**Proteome of human SH-SY5Y neuroblastoma cells [1-218 of 9376]**

SH-SY5Y is a catalogue neuroblastoma line, a tumour of sympathoadrenal neural crest origin, and is widely used as a model of immature neurons. Unmodified cells were lysed whole and measured by TMT mass spectrometry as a neural crest-derived reference.

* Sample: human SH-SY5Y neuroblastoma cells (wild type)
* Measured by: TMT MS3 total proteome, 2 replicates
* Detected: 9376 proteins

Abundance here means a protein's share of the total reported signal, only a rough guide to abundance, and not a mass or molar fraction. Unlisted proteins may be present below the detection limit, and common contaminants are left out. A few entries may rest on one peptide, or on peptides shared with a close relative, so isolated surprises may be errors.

HSP90AA1: 2600 ppm; NUMA1: 2200 ppm; GAPDH: 2100 ppm; PARP1: 2100 ppm; MAP1B: 2000 ppm; HSPA8: 1900 ppm; SPTAN1: 1900 ppm; PRKDC: 1900 ppm; DYNC1H1: 1800 ppm; ACTA2: 1800 ppm; TUBA1A: 1800 ppm; VGF: 1700 ppm; CCT5: 1600 ppm; FSCN1: 1600 ppm; NCL: 1500 ppm; STIP1: 1500 ppm; LRPPRC: 1500 ppm; H1-5: 1400 ppm; PRPF8: 1400 ppm; TOP2B: 1400 ppm; H2BC1: 1400 ppm; HMGB1: 1400 ppm; H3C1: 1400 ppm; MYH10: 1300 ppm; TPR: 1300 ppm; LDHA: 1300 ppm; HNRNPU: 1300 ppm; SNRNP200: 1300 ppm.
GCN1: 1300 ppm; H4C1: 1300 ppm; EEF1A2: 1300 ppm; RPS27A: 1300 ppm; SPTBN1: 1200 ppm; MYO1B: 1200 ppm; KTN1: 1200 ppm; EEF2: 1200 ppm; GPRIN1: 1200 ppm; ILF3: 1200 ppm; TCOF1: 1200 ppm; EML4: 1200 ppm; EIF3A: 1100 ppm; TUBB3: 1100 ppm; HNRNPC: 1100 ppm; TLN1: 1100 ppm; GPI: 1100 ppm; HSP90AB1: 1100 ppm; PLEC: 1100 ppm; ADAR: 1100 ppm; CRMP1: 1100 ppm; DDX21: 1100 ppm; HMGB2: 1100 ppm; DHX9: 1100 ppm; NOLC1: 1100 ppm; NUDC: 1100 ppm; HDGF: 1100 ppm; CLTC: 1000 ppm.
HNRNPK: 1000 ppm; INA: 1000 ppm; GTF2I: 1000 ppm; CFL1: 1000 ppm; HSP90B1: 1000 ppm; TP53BP1: 1000 ppm; YWHAE: 1000 ppm; ENO1: 1000 ppm; TUFM: 1000 ppm; NME2: 990 ppm; SMC1A: 990 ppm; PGK1: 990 ppm; SMC3: 980 ppm; PDAP1: 970 ppm; CCT8: 970 ppm; FKBP4: 960 ppm; DPYSL5: 960 ppm; MDH2: 960 ppm; PPIA: 960 ppm; EPRS1: 950 ppm; CCT2: 950 ppm; RANBP2: 950 ppm; CCT6A: 950 ppm; CCT3: 950 ppm; HNRNPR: 950 ppm; MAP4: 940 ppm; CEP170: 930 ppm; DPYSL2: 930 ppm.
HSPD1: 920 ppm; AKAP12: 920 ppm; NASP: 920 ppm; H1-3: 920 ppm; SYNE2: 910 ppm; MATR3: 910 ppm; PDCD11: 910 ppm; RUVBL1: 900 ppm; SF3B2: 900 ppm; TOP1: 890 ppm; H2AX: 890 ppm; SSRP1: 890 ppm; SSB: 870 ppm; CCAR2: 870 ppm; CFL2: 860 ppm; NPEPPS: 860 ppm; RPL3: 860 ppm; BAZ1B: 860 ppm; RPS3A: 860 ppm; MACF1: 860 ppm; MYBBP1A: 850 ppm; TOMM70: 850 ppm; SMARCC2: 850 ppm; TLN2: 840 ppm; PKM: 840 ppm; SF3B1: 840 ppm; HNRNPA3: 820 ppm; DPYSL4: 820 ppm.
LARS1: 820 ppm; ELAVL4: 810 ppm; CTTN: 800 ppm; LMNB2: 800 ppm; SFPQ: 800 ppm; HNRNPM: 800 ppm; LMNB1: 790 ppm; NPM1: 790 ppm; MAP2: 790 ppm; CAP1: 790 ppm; FASN: 790 ppm; KIF21A: 790 ppm; SUPT16H: 780 ppm; NAA15: 770 ppm; LDHB: 770 ppm; SMARCA4: 770 ppm; RAD50: 770 ppm; NEFL: 760 ppm; PDIA4: 760 ppm; SART3: 760 ppm; STMN1: 760 ppm; GLOD4: 760 ppm; THRAP3: 760 ppm; MDH1: 750 ppm; HDLBP: 750 ppm; HK1: 750 ppm; NCAM1: 750 ppm; PABPC4: 750 ppm.
SMARCA5: 740 ppm; SMC2: 740 ppm; RPS4X: 740 ppm; TPI1: 740 ppm; AKR1B1: 740 ppm; FUBP1: 740 ppm; HSPH1: 730 ppm; HSPA5: 730 ppm; SMC4: 730 ppm; RBP1: 720 ppm; FLNB: 720 ppm; HTATSF1: 720 ppm; PGM1: 720 ppm; EIF3C: 720 ppm; RPL6: 710 ppm; RPLP0: 710 ppm; SPTBN2: 710 ppm; PHOX2B: 700 ppm; TCERG1: 700 ppm; CHD4: 700 ppm; CCT7: 700 ppm; RPL4: 690 ppm; FTSJ3: 690 ppm; HADHA: 690 ppm; EIF4B: 690 ppm; PSIP1: 690 ppm; DDX23: 690 ppm; XRCC5: 690 ppm.
RTL1: 690 ppm; DOCK7: 690 ppm; SF3B3: 690 ppm; PPM1G: 680 ppm; DARS1: 680 ppm; ZNF512: 680 ppm; CNOT1: 680 ppm; UBR4: 680 ppm; LETM1: 680 ppm; NEFM: 680 ppm; MSH6: 680 ppm; PRRC2C: 670 ppm; ANK2: 660 ppm; ACLY: 660 ppm; MTHFD1: 660 ppm; CKAP5: 660 ppm; RPL18A: 650 ppm; CHGA: 650 ppm; SEPTIN9: 650 ppm; GART: 650 ppm; EIF4G1: 650 ppm; LTA4H: 650 ppm; BCLAF1: 650 ppm; HSPA4: 650 ppm; HNRNPA1: 650 ppm; TCP1: 650 ppm; PSMD2: 650 ppm; RPL13A: 640 ppm.
ARHGDIA: 640 ppm; DDX5: 640 ppm; RBMXL1: 640 ppm; SMCHD1: 640 ppm; PDCD6IP: 640 ppm; DCTN1: 640 ppm; ATP5F1A: 630 ppm; PGAM1: 630 ppm; PDS5B: 630 ppm; PTMA: 620 ppm; HSPE1: 620 ppm; KPNB1: 620 ppm; PFN1: 620 ppm; RSF1: 620 ppm; XRCC6: 620 ppm; KIF5B: 620 ppm; RCC2: 620 ppm; UBE2N: 620 ppm; HSPA9: 620 ppm; UCHL1: 610 ppm; RPL23A: 610 ppm; PREP: 610 ppm.

Neuronal proteins rank high: the neurosecretory protein VGF, MAP1B, beta-III tubulin (TUBB3), CRMP1 and GPRIN1, which promotes neurite outgrowth. Nuclear proteins such as PARP1, NUMA1, histones and HMGB1/2 reflect a proliferating line.